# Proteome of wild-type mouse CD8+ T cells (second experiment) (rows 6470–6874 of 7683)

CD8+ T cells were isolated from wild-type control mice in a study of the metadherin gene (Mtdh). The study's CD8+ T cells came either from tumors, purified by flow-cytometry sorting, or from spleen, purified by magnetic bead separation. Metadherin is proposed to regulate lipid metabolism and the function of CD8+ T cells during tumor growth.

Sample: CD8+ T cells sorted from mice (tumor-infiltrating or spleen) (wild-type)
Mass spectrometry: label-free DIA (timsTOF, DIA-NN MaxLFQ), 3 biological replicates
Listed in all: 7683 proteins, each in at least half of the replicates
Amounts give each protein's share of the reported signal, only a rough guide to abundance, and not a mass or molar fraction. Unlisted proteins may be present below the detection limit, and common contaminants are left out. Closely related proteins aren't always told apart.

rank	gene	protein	amount (ppm)	detected in
6470	Spata6	Spermatogenesis-associated protein 6	13	3/3
6471	Sidt1	SID1 transmembrane family member 1	13	3/3
6472	Synj2	Synaptojanin-2	13	3/3
6473	Pigl	N-acetylglucosaminyl-phosphatidylinositol de-N-acetylase	13	3/3
6474	Gan	Gigaxonin	13	3/3
6475	Afg1l	AFG1-like ATPase	13	3/3
6476	Lime1	Lck-interacting transmembrane adapter 1	13	3/3
6477	Adat2	tRNA-specific adenosine deaminase 2	13	3/3
6478	Dnajc17	DnaJ homolog subfamily C member 17	13	3/3
6479	Pfdn1	Prefoldin subunit 1	13	3/3
6480	Elk3	ETS domain-containing protein Elk-3	13	3/3
6481	Kmt2e	Inactive histone-lysine N-methyltransferase 2E	13	3/3
6482	Snx14	Sorting nexin-14	13	3/3
6483	Dpcd	Protein DPCD	13	3/3
6484	Cpne8	Copine-8	13	3/3
6485	Gtpbp2	GTP-binding protein 2	13	3/3
6486	Mrgbp	MRG/MORF4L-binding protein	13	3/3
6487	Abcc4	ATP-binding cassette sub-family C member 4	13	3/3
6488	Odf2	Outer dense fiber protein 2	13	3/3
6489	Tsr3	18S rRNA aminocarboxypropyltransferase	13	3/3
6490	Spice1	Spindle and centriole-associated protein 1	13	3/3
6491	Jade2	E3 ubiquitin-protein ligase Jade-2	13	3/3
6492	Znf48	Zinc finger protein 48	13	3/3
6493	Supt3	SPT3, SAGA and STAGA complex component	13	3/3
6494	H2-M3	Histocompatibility 2, M region locus 3	13	3/3
6495	Cir1	Corepressor interacting with RBPJ 1	13	3/3
6496	Pcbp3	Poly(rC)-binding protein 3	13	3/3
6497	Sp4	Transcription factor Sp4	13	3/3
6498	Ano8	Anoctamin-8	13	3/3
6499	Mmp12	Macrophage metalloelastase	13	3/3
6500	Dnajc15	DnaJ homolog subfamily C member 15	13	3/3
6501	Slc15a3	Solute carrier family 15 member 3	13	3/3
6502	Pik3r5	Phosphoinositide 3-kinase regulatory subunit 5	13	3/3
6503	Slc25a16	Solute carrier family 25 member 16	13	3/3
6504	Ibtk	Inhibitor of Bruton tyrosine kinase	13	3/3
6505	Rps6kc1	Ribosomal protein S6 kinase delta-1	13	3/3
6506	Naalad2	N-acetylated-alpha-linked acidic dipeptidase 2	13	3/3
6507	Hint3	Adenosine 5'-monophosphoramidase HINT3	13	3/3
6508	Rbl2	Retinoblastoma-like protein 2	13	3/3
6509	Znf131	Zinc finger protein 131	13	3/3
6510	Tp53bp2	Apoptosis-stimulating of p53 protein 2	13	3/3
6511	Yju2	Splicing factor YJU2	13	3/3
6512	Rad17	Cell cycle checkpoint protein RAD17	13	3/3
6513	Fam120b	Constitutive coactivator of peroxisome proliferator-activated receptor gamma	13	3/3
6514	Gpatch8	G patch domain-containing protein 8	13	3/3
6515	Il10rb	Interleukin-10 receptor subunit beta	13	3/3
6516	Tmem259	Membralin	13	3/3
6517	Kdm4b	Lysine-specific demethylase 4B	13	3/3
6518	Crlf2	Cytokine receptor-like factor 2	13	3/3
6519	Kansl3	KAT8 regulatory NSL complex subunit 3	13	3/3
6520	Fgfr1op2	FGFR1 oncogene partner 2 homolog	13	3/3
6521	Osbpl5	Oxysterol-binding protein-related protein 5	13	3/3
6522	Nsd1	Histone-lysine N-methyltransferase, H3 lysine-36 specific	13	3/3
6523	Hnmt	Histamine N-methyltransferase	13	3/3
6524	Dcp2	m7GpppN-mRNA hydrolase	13	3/3
6525	Nsmce3	Non-structural maintenance of chromosomes element 3 homolog	13	3/3
6526	Gemin2	Gem-associated protein 2	13	3/3
6527	Znf639	Zinc finger protein 639	13	3/3
6528	Bcl2l11	Bcl-2-like protein 11	13	3/3
6529	Rbfa	Putative ribosome-binding factor A, mitochondrial	13	3/3
6530	Fadd	FAS-associated death domain protein	13	3/3
6531	Tsc1	Hamartin	13	3/3
6532	Lacc1	Purine nucleoside phosphorylase LACC1	13	3/3
6533	Ccdc61	Centrosomal protein CCDC61	13	3/3
6534	Tbc1d22b	TBC1 domain family, member 22B	13	3/3
6535	Fam8a1	Family with sequence similarity 8, member A1	13	3/3
6536	Afg2b	ATPase family gene 2 protein homolog B	13	3/3
6537	Wdr47	WD repeat-containing protein 47	13	3/3
6538	Rad1	Cell cycle checkpoint protein RAD1	13	3/3
6539	Ripor1	Rho family-interacting cell polarization regulator 1	13	3/3
6540	Snx20	Sorting nexin-20	13	3/3
6541	Pot1b	Protection of telomeres protein 1	13	3/3
6542	Abcd2	ATP-binding cassette sub-family D member 2	13	3/3
6543	Cd79b	B-cell antigen receptor complex-associated protein beta chain	13	3/3
6544	Tmem126b	Complex I assembly factor TMEM126B, mitochondrial	13	3/3
6545	Tnfrsf18	Tumor necrosis factor receptor superfamily member 18	13	3/3
6546	Cpa3	Mast cell carboxypeptidase A	13	3/3
6547	Snx29	Sorting nexin-29	13	3/3
6548	Zrsr2-ps1	U2 small nuclear ribonucleoprotein auxiliary factor 35 kDa subunit-related protein 2-like	13	3/3
6549	Tnfaip3	Tumor necrosis factor alpha-induced protein 3	13	3/3
6550	Pde4a	3',5'-cyclic-AMP phosphodiesterase 4A	13	3/3
6551	Nsrp1	Nuclear speckle splicing regulatory protein 1	13	3/3
6552	Abhd10	Palmitoyl-protein thioesterase ABHD10, mitochondrial	13	3/3
6553	Prepl	Prolyl endopeptidase-like	13	3/3
6554	Irs2	Insulin receptor substrate 2	13	3/3
6555	Ndufab1	Acyl carrier protein, mitochondrial	13	3/3
6556	Dgcr8	Microprocessor complex subunit DGCR8	13	3/3
6557	Matk	Megakaryocyte-associated tyrosine-protein kinase	13	3/3
6558	Rbm15b	Putative RNA-binding protein 15B	13	3/3
6559	Trim59	Tripartite motif-containing protein 59	13	3/3
6560	Gramd1a	Protein Aster-A	13	3/3
6561	Kyat1	Kynurenine--oxoglutarate transaminase 1	13	3/3
6562	Antkmt	Adenine nucleotide translocase lysine N-methyltransferase	13	3/3
6563	Vangl1	Vang-like protein 1	13	3/3
6564	Dipk2a	Divergent protein kinase domain 2A	13	3/3
6565	Ddhd1	Phospholipase DDHD1	13	3/3
6566	Polr3e	DNA-directed RNA polymerase III subunit RPC5	13	3/3
6567	Gpatch1	G patch domain-containing protein 1	13	3/3
6568	Pts	6-pyruvoyl tetrahydrobiopterin synthase	13	3/3
6569	Card6	Caspase recruitment domain family, member 6	13	3/3
6570	Il1b	Interleukin-1 beta	13	3/3
6571	Tenm3	Teneurin-3	13	3/3
6572	Rbm43	RNA-binding protein 43	13	3/3
6573	Ttc9c	Tetratricopeptide repeat protein 9C	13	3/3
6574	Cep128	Centrosomal protein of 128 kDa	13	3/3
6575	Lsm11	U7 snRNA-associated Sm-like protein LSm11	12	3/3
6576	Padi4	Protein-arginine deiminase type-4	12	3/3
6577	Ciz1	CDKN1A interacting zinc finger protein 1	12	3/3
6578	Arap2	Arf-GAP with Rho-GAP domain, ANK repeat and PH domain-containing protein 2	12	2/3
6579	Ddx59	Probable ATP-dependent RNA helicase DDX59	12	3/3
6580	Rbm33	RNA-binding protein 33	12	3/3
6581	Rilpl1	RILP-like protein 1	12	3/3
6582	Trmt44	Probable tRNA (uracil-O(2)-)-methyltransferase	12	3/3
6583	Dmd	Dystrophin	12	3/3
6584	Zfand5	AN1-type zinc finger protein 5	12	3/3
6585	Adnp2	Activity-dependent neuroprotector homeobox protein 2	12	3/3
6586	Pigg	Phosphatidylinositol glycan anchor biosynthesis, class G	12	3/3
6587	Cenpl	Centromere protein L	12	3/3
6588	Etnk1	Ethanolamine kinase 1	12	3/3
6589	Cep120	Centrosomal protein of 120 kDa	12	3/3
6590	Foxp4	Forkhead box protein P4	12	3/3
6591	Chek1	Serine/threonine-protein kinase Chk1	12	3/3
6592	Fahd1	Oxaloacetate tautomerase FAHD1, mitochondrial	12	3/3
6593	Nek4	Serine/threonine-protein kinase Nek4	12	3/3
6594	Wdtc1	WD and tetratricopeptide repeats protein 1	12	3/3
6595	Serpinc1	Antithrombin-III	12	3/3
6596	Cfap418	Cilia- and flagella-associated protein 418	12	3/3
6597	Aplf	Aprataxin and PNK-like factor	12	3/3
6598	Atg16l2	Protein Atg16l2	12	3/3
6599	Dnajb14	DnaJ homolog subfamily B member 14	12	3/3
6600	Ncoa6	Nuclear receptor coactivator 6	12	3/3
6601	Arid4a	AT-rich interactive domain-containing protein 4A	12	3/3
6602	Timm13	Mitochondrial import inner membrane translocase subunit Tim13	12	3/3
6603	Ino80e	INO80 complex subunit E	12	3/3
6604	Znf655	Zinc finger protein 655	12	3/3
6605	Pcyt1b	Choline-phosphate cytidylyltransferase B	12	3/3
6606	Itpk1	Inositol-tetrakisphosphate 1-kinase	12	3/3
6607	Slfn2	Schlafen family member 2	12	3/3
6608	Lyrm4	LYR motif-containing protein 4	12	3/3
6609	Gpr183	G-protein coupled receptor 183	12	3/3
6610	Pisd	Phosphatidylserine decarboxylase proenzyme, mitochondrial	12	3/3
6611	Cyp4f16	Cytochrome P450 CYP4F16	12	3/3
6612	Erich1	Glutamate rich 1	12	3/3
6613	Pecam1	Platelet endothelial cell adhesion molecule	12	3/3
6614	Chaf1a	Chromatin assembly factor 1 subunit A	12	3/3
6615	Tcf3	Transcription factor E2-alpha	12	3/3
6616	Rce1	CAAX prenyl protease 2	12	3/3
6617	Bcr	Breakpoint cluster region protein	12	3/3
6618	Lrif1	Ligand-dependent nuclear receptor-interacting factor 1	12	3/3
6619	Dchs2	Dachsous cadherin related 2	12	3/3
6620	Paat	ATPase PAAT	12	3/3
6621	Dennd2b	DENN domain-containing protein 2B	12	3/3
6622	Coa5	Cytochrome c oxidase assembly factor 5	12	3/3
6623	Bola3	BolA-like protein 3	12	3/3
6624	Vps13b	Intermembrane lipid transfer protein VPS13B	12	3/3
6625	Cfap410	Cilia- and flagella-associated protein 410	12	3/3
6626	Arhgap21	Rho GTPase-activating protein 21	12	3/3
6627	Cyp27a1	Sterol 26-hydroxylase, mitochondrial	12	3/3
6628	Drosha	Ribonuclease 3	12	3/3
6629	Lyst	Lysosomal-trafficking regulator	12	3/3
6630	Itga10	Integrin, alpha 10	12	3/3
6631	Cuedc2	CUE domain-containing protein 2	12	3/3
6632	Ttl	Tubulin--tyrosine ligase	12	3/3
6633	Myh13	Myosin, heavy polypeptide 13, skeletal muscle	12	3/3
6634	Lmo7	LIM domain only 7	12	3/3
6635	Oasl2	2'-5'-oligoadenylate synthase-like protein 2	12	3/3
6636	Bfar	Bifunctional apoptosis regulator	12	3/3
6637	Hmces	Abasic site processing protein HMCES	12	3/3
6638	Chpf2	Hexosyltransferase	12	3/3
6639	Q9CRW3	UPF0538 protein C2orf76 homolog	12	3/3
6640	Cep192	Centrosomal protein 192	12	3/3
6641	Ppp2r5b	Serine/threonine-protein phosphatase 2A 56 kDa regulatory subunit beta isoform	12	3/3
6642	Fdx2	Ferredoxin-2, mitochondrial	12	3/3
6643	Ttpal	Alpha-tocopherol transfer protein-like	12	3/3
6644	Tulp3	Tubby-related protein 3	12	3/3
6645	Pals1	Protein PALS1	12	3/3
6646	Gemin6	Gem-associated protein 6	12	3/3
6647	Wnt5a	Protein Wnt-5a	12	3/3
6648	Mmgt1	ER membrane protein complex subunit 5	12	2/3
6649	Fem1b	Protein fem-1 homolog B	12	3/3
6650	Ift122	Intraflagellar transport protein 122 homolog	12	3/3
6651	Pcmtd2	Protein-L-isoaspartate O-methyltransferase domain-containing protein 2	12	3/3
6652	Rtel1	Regulator of telomere elongation helicase 1	12	3/3
6653	Yeats2	YEATS domain-containing protein 2	12	3/3
6654	Rreb1	Ras-responsive element-binding protein 1	12	3/3
6655	Hddc2	5'-deoxynucleotidase HDDC2	12	3/3
6656	Ing1	Inhibitor of growth protein 1	12	3/3
6657	Cox17	Cytochrome c oxidase copper chaperone	12	3/3
6658	Kctd5	BTB/POZ domain-containing protein KCTD5	12	3/3
6659	Twsg1	Twisted gastrulation protein homolog 1	12	3/3
6660	Maged2	Melanoma-associated antigen D1	12	3/3
6661	Atp2a1	Sarcoplasmic/endoplasmic reticulum calcium ATPase 1	12	3/3
6662	Cdk12	Cyclin-dependent kinase 12	12	3/3
6663	Brms1	Breast cancer metastasis-suppressor 1 homolog	12	3/3
6664	Pacsin3	Protein kinase C and casein kinase II substrate protein 3	12	3/3
6665	Pphln1	Periphilin-1	12	3/3
6666	Arhgef17	Rho guanine nucleotide exchange factor 17	12	3/3
6667	Pomgnt1	Protein O-linked-mannose beta-1,2-N-acetylglucosaminyltransferase 1	12	3/3
6668	Chst12	Carbohydrate sulfotransferase 12	12	3/3
6669	Cx3cl1	Fractalkine	12	3/3
6670	Rad54l2	Helicase ARIP4	12	3/3
6671	Vhl	von Hippel-Lindau disease tumor suppressor	12	3/3
6672	Edem2	ER degradation-enhancing alpha-mannosidase-like protein 2	12	3/3
6673	Sh2d2a	SH2 domain-containing protein 2A	12	3/3
6674	Dnajb2	DnaJ homolog subfamily B member 2	12	3/3
6675	Cabin1	Calcineurin-binding protein cabin-1	12	3/3
6676	Zbtb2	Zinc finger and BTB domain containing 2	12	3/3
6677	Btbd9	BTB/POZ domain-containing protein 9	12	3/3
6678	Atrn	Attractin	12	3/3
6679	Prkab2	5'-AMP-activated protein kinase subunit beta-2	12	3/3
6680	Gtpbp6	Putative GTP-binding protein 6	12	3/3
6681	Gpn3	GPN-loop GTPase 3	12	3/3
6682	Tada2b	Transcriptional adaptor 2B	12	3/3
6683	Gpcpd1	Glycerophosphocholine phosphodiesterase GPCPD1	12	3/3
6684	Usp28	Ubiquitin carboxyl-terminal hydrolase 28	12	3/3
6685	Dhcr24	Delta(24)-sterol reductase	12	3/3
6686	Cep57	Centrosomal protein of 57 kDa	12	3/3
6687	R3hdm4	R3H domain-containing protein 4	12	3/3
6688	Rpusd2	Pseudouridylate synthase RPUSD2	12	3/3
6689	Kcnn4	Intermediate conductance calcium-activated potassium channel protein 4	12	3/3
6690	Il2rg	Cytokine receptor common subunit gamma	12	3/3
6691	Fzr1	Fizzy-related protein homolog	12	3/3
6692	Ptcd1	Pentatricopeptide repeat-containing protein 1, mitochondrial	12	3/3
6693	Fuca2	Plasma alpha-L-fucosidase	12	3/3
6694	Lipt2	Octanoyl-[acyl-carrier-protein]:protein N-octanoyltransferase LIPT2, mitochondrial	12	3/3
6695	Rbp1	Retinol-binding protein 1	12	3/3
6696	Cd37	Leukocyte antigen CD37	12	3/3
6697	Krit1	Krev interaction trapped protein 1	12	3/3
6698	Mllt3	Protein AF-9	12	3/3
6699	Atp8b2	Phospholipid-transporting ATPase ID	12	3/3
6700	Zhx1	Zinc fingers and homeoboxes protein 1	12	3/3
6701	Pias2	E3 SUMO-protein ligase PIAS2	12	3/3
6702	Carmil2	Capping protein, Arp2/3 and myosin-I linker protein 2	12	3/3
6703	Znf385a	Zinc finger protein 385A	12	3/3
6704	Kdelr3	ER lumen protein-retaining receptor 3	12	3/3
6705	Mnt	Max-binding protein MNT	12	3/3
6706	Cyth2	Cytohesin-2	12	3/3
6707	Mgrn1	E3 ubiquitin-protein ligase MGRN1	12	3/3
6708	Polr3h	DNA-directed RNA polymerase III subunit RPC8	12	3/3
6709	Ormdl1	ORM1-like protein 1	12	3/3
6710	Prc1	Protein regulator of cytokinesis 1	12	3/3
6711	Tmem41a	Transmembrane protein 41A	12	3/3
6712	Znf771	Zinc finger protein 771	12	3/3
6713	Mast3	Microtubule-associated serine/threonine-protein kinase 3	12	3/3
6714	Cenpt	Centromere protein T	12	3/3
6715	Srgap3	SLIT-ROBO Rho GTPase-activating protein 3	12	3/3
6716	Arhgap31	Rho GTPase-activating protein 31	12	3/3
6717	Nlrp3	NACHT, LRR and PYD domains-containing protein 3	12	3/3
6718	Zfyve16	Zinc finger FYVE domain-containing protein 16	12	3/3
6719	Spty2d1	Protein SPT2 homolog	12	3/3
6720	Ptpn22	Tyrosine-protein phosphatase non-receptor type 22	12	3/3
6721	Fra10ac1	Protein FRA10AC1 homolog	11	3/3
6722	P3h2	Prolyl 3-hydroxylase 2	11	3/3
6723	Ing5	Inhibitor of growth protein 5	11	3/3
6724	Hp	Haptoglobin	11	3/3
6725	Cfh	Complement factor H	11	3/3
6726	Rnf146	E3 ubiquitin-protein ligase RNF146	11	3/3
6727	Hexd	Hexosaminidase D	11	3/3
6728	Arl4c	ADP-ribosylation factor-like protein 4C	11	3/3
6729	Klra4	Killer cell lectin-like receptor 4	11	3/3
6730	2410002F23Rik	RIKEN cDNA 2410002F23 gene	11	3/3
6731	Magi3	Membrane-associated guanylate kinase, WW and PDZ domain-containing protein 3	11	3/3
6732	Nkapd1	NKAP domain containing 1	11	3/3
6733	Mrpl20	Large ribosomal subunit protein bL20m	11	3/3
6734	Stk11ip	Serine/threonine-protein kinase 11-interacting protein	11	3/3
6735	Ap1ar	AP1AR	11	3/3
6736	Art2b	T-cell ecto-ADP-ribosyltransferase 2	11	2/3
6737	Mettl27	Methyltransferase like 27	11	2/3
6738	Kctd17	Potassium channel tetramerisation domain containing 17	11	3/3
6739	Zbtb1	Zinc finger and BTB domain-containing protein 1	11	3/3
6740	Pole2	DNA polymerase epsilon subunit 2	11	3/3
6741	Lipt1	Lipoyl amidotransferase LIPT1, mitochondrial	11	3/3
6742	Tbc1d25	TBC1 domain family member 25	11	3/3
6743	Slc20a2	Sodium-dependent phosphate transporter 2	11	3/3
6744	Acy3	N-acyl-aromatic-L-amino acid amidohydrolase (carboxylate-forming)	11	3/3
6745	Camsap1	Calmodulin-regulated spectrin-associated protein 1	11	3/3
6746	Casp9	Caspase-9	11	3/3
6747	Phf21a	PHD finger protein 21A	11	3/3
6748	Hmg20b	SWI/SNF-related matrix-associated actin-dependent regulator of chromatin subfamily E member 1-related	11	3/3
6749	Timp2	Metalloproteinase inhibitor 2	11	3/3
6750	Gtpbp8	GTP-binding protein 8	11	3/3
6751	Stk39	STE20/SPS1-related proline-alanine-rich protein kinase	11	3/3
6752	Scimp	SLP adapter and CSK-interacting membrane protein	11	3/3
6753	Scaf1	Splicing factor, arginine/serine-rich 19	11	3/3
6754	Taf3	Transcription initiation factor TFIID subunit 3	11	3/3
6755	Tmub1	Transmembrane and ubiquitin-like domain-containing protein 1	11	3/3
6756	Irf9	Interferon regulatory factor 9	11	3/3
6757	Zdhhc17	Palmitoyltransferase ZDHHC17	11	3/3
6758	Slbp	Histone RNA hairpin-binding protein	11	3/3
6759	Kctd18	Potassium channel tetramerisation domain containing 18	11	3/3
6760	Ubac1	Ubiquitin-associated domain-containing protein 1	11	3/3
6761	Rimoc1	RAB7A-interacting MON1-CCZ1 complex subunit 1	11	3/3
6762	Lsm10	U7 snRNA-associated Sm-like protein LSm10	11	3/3
6763	Pygo2	Pygopus 2	11	3/3
6764	Stk16	Serine/threonine-protein kinase 16	11	3/3
6765	Nadsyn1	Glutamine-dependent NAD(+) synthetase	11	3/3
6766	Gnptg	N-acetylglucosamine-1-phosphotransferase subunit gamma	11	3/3
6767	Msl1	Male-specific lethal 1 homolog	11	3/3
6768	Tbc1d31	TBC1 domain family member 31	11	3/3
6769	Shpk	Sedoheptulokinase	11	3/3
6770	Gramd1b	Protein Aster-B	11	3/3
6771	Castor2	Cytosolic arginine sensor for mTORC1 subunit 2	11	3/3
6772	Calhm2	Calcium homeostasis modulator protein 2	11	3/3
6773	Mcpt2	Mast cell protease 2	11	3/3
6774	Cd22	B-cell receptor CD22	11	3/3
6775	Sh2d3c	SH2 domain-containing protein 3C	11	3/3
6776	Chac2	Putative glutathione-specific gamma-glutamylcyclotransferase 2	11	3/3
6777	Scarb1	Scavenger receptor class B member 1	11	3/3
6778	Pkp4	Plakophilin-4	11	3/3
6779	Zdhhc3	Palmitoyltransferase ZDHHC3	11	3/3
6780	Ubxn8	UBX domain-containing protein 8	11	3/3
6781	Rapgef4	Rap guanine nucleotide exchange factor 4	11	3/3
6782	Ptpn18	Tyrosine-protein phosphatase non-receptor type 18	11	3/3
6783	Abcb1a	ATP-dependent translocase ABCB1	11	3/3
6784	Nktr	NK-tumor recognition protein	11	3/3
6785	Ngrn	Neugrin	11	3/3
6786	Itpkb	Kinase	11	3/3
6787	Nf2	Merlin	11	3/3
6788	Kxd1	KxDL motif-containing protein 1	11	3/3
6789	Gorab	RAB6-interacting golgin	11	3/3
6790	Mon1b	Vacuolar fusion protein MON1 homolog B	11	3/3
6791	Coa3	Cytochrome c oxidase assembly factor 3 homolog, mitochondrial	11	3/3
6792	Paxip1	PAX-interacting protein 1	11	3/3
6793	Fanca	Fanconi anemia group A protein homolog	11	3/3
6794	Dhrs3	Short-chain dehydrogenase/reductase 3	11	3/3
6795	Oplah	5-oxoprolinase	11	3/3
6796	Fbxo30	F-box only protein 30	11	3/3
6797	Man2a2	Alpha-mannosidase 2x	11	3/3
6798	Uaca	Uveal autoantigen with coiled-coil domains and ankyrin repeats	11	3/3
6799	Milr1	Allergin-1	11	3/3
6800	Tpsb2	Tryptase beta-2	11	3/3
6801	Ubtd2	Ubiquitin domain-containing protein 2	11	3/3
6802	Abcg1	ATP-binding cassette sub-family G member 1	11	3/3
6803	Sfswap	Splicing factor, suppressor of white-apricot homolog	11	3/3
6804	Pcdh1	Protocadherin 1	11	3/3
6805	Gpat4	Glycerol-3-phosphate acyltransferase 4	11	3/3
6806	Trub1	Pseudouridylate synthase TRUB1	11	3/3
6807	Il4i1	L-amino-acid oxidase	11	3/3
6808	Tmed8	Protein TMED8	11	3/3
6809	Cmah	Cytidine monophosphate-N-acetylneuraminic acid hydroxylase	11	3/3
6810	Cyp2d22	Cytochrome P450	11	3/3
6811	Hook2	Protein Hook homolog 2	11	3/3
6812	Tyw3	tRNA wybutosine-synthesizing protein 3 homolog	11	3/3
6813	Clec12a	C-type lectin domain family 12 member A	11	3/3
6814	Capn5	Calpain-5	11	3/3
6815	Txnl4b	Thioredoxin-like protein 4B	11	2/3
6816	Adck5	Uncharacterized aarF domain-containing protein kinase 5	11	3/3
6817	Ksr1	Kinase suppressor of Ras 1	11	3/3
6818	Micall1	MICAL-like protein 1	11	3/3
6819	Rabl3	Rab-like protein 3	11	3/3
6820	Aox1	Aldehyde oxidase 1	11	3/3
6821	Sqle	Squalene monooxygenase	11	3/3
6822	Pfdn5	Prefoldin subunit 5	11	3/3
6823	Mcoln1	Mucolipin-1	11	3/3
6824	Cry1	Cryptochrome-1	11	3/3
6825	Tomm40l	Mitochondrial import receptor subunit TOM40B	11	3/3
6826	St3gal5	Lactosylceramide alpha-2,3-sialyltransferase	11	3/3
6827	Cd302	CD302 antigen	11	3/3
6828	Jak2	Tyrosine-protein kinase JAK2	11	3/3
6829	Tmem181a	Transmembrane protein 181A	11	3/3
6830	Cd177	CD177 antigen	11	3/3
6831	Ckap2	Cytoskeleton-associated protein 2	11	3/3
6832	Kat2a	Histone acetyltransferase KAT2A	11	3/3
6833	Pex26	Peroxisome assembly protein 26	11	3/3
6834	Gpbp1l1	Vasculin-like protein 1	11	3/3
6835	Rnf135	E3 ubiquitin-protein ligase RNF135	11	3/3
6836	Spryd3	SPRY domain containing 3	11	3/3
6837	Cnot6	CCR4-NOT transcription complex subunit 6	11	3/3
6838	Upf3a	UPF3 regulator of nonsense transcripts homolog A (Yeast)	11	3/3
6839	Nudt12	NAD-capped RNA hydrolase NUDT12	11	3/3
6840	Bicra	BRD4-interacting chromatin-remodeling complex-associated protein	11	3/3
6841	Igha	Immunoglobulin heavy constant alpha	11	3/3
6842	Arl5a	ADP-ribosylation factor-like protein 5A	11	3/3
6843	Myo9a	Unconventional myosin-IXa	11	3/3
6844	Usp11	Ubiquitin carboxyl-terminal hydrolase 11	11	3/3
6845	Phf12	PHD finger protein 12	11	3/3
6846	Lzts2	Leucine zipper putative tumor suppressor 2	11	3/3
6847	Atp1a3	Sodium/potassium-transporting ATPase subunit alpha-3	11	3/3
6848	Eef2kmt	Protein-lysine N-methyltransferase EEF2KMT	11	3/3
6849	Tmem222	Transmembrane protein 222	11	3/3
6850	Nr2f1	COUP transcription factor 1	11	3/3
6851	Insr	Insulin receptor	11	3/3
6852	Ccdc117	Coiled-coil domain-containing protein 117	11	3/3
6853	Gas1	Growth arrest-specific protein 1	11	3/3
6854	Plxdc1	Plexin domain-containing protein 1	11	3/3
6855	Cldnd1	Claudin domain-containing protein 1	11	3/3
6856	Gna12	Guanine nucleotide-binding protein subunit alpha-12	11	3/3
6857	Zfand1	AN1-type zinc finger protein 1	11	3/3
6858	Polr2i	DNA-directed RNA polymerase II subunit RPB9	11	3/3
6859	Faap100	Fanconi anemia core complex-associated protein 100	11	3/3
6860	Notch1	Neurogenic locus notch homolog protein 1	11	3/3
6861	Nenf	Neudesin	11	3/3
6862	Rogdi	Protein rogdi homolog	11	3/3
6863	Trim11	E3 ubiquitin-protein ligase TRIM11	11	3/3
6864	Nudt19	Acyl-coenzyme A diphosphatase NUDT19	11	3/3
6865	Pdk2	[Pyruvate dehydrogenase (acetyl-transferring)] kinase isozyme 2, mitochondrial	11	3/3
6866	Hps1	BLOC-3 complex member HPS1	11	3/3
6867	Znf280c	Zinc finger protein 280C	11	3/3
6868	Cth	Cystathionine gamma-lyase	11	3/3
6869	Them4	Acyl-coenzyme A thioesterase THEM4	11	3/3
6870	Polr2m	DNA-directed RNA polymerase II subunit GRINL1A	11	3/3
6871	Itgb1bp1	Integrin beta-1-binding protein 1	11	3/3
6872	Tnip2	TNFAIP3-interacting protein 2	11	3/3
6873	Rnf181	E3 ubiquitin-protein ligase RNF181	11	3/3
6874	Atn1	Atrophin-1	11	3/3